## Labeo rohita ROHU_004517 (Collagen alpha-5(IV) chain-like isoform X2)

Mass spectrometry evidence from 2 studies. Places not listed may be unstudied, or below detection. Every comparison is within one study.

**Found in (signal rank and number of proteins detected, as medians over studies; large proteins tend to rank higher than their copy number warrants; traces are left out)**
• kidney (Labeo rohita with Edwardsiella tarda) [no. 190 of 660 (1 study)]
• intestine [no. 480 of 2000 (1 study)]
• kidney [no. 370 of 820 (1 study)]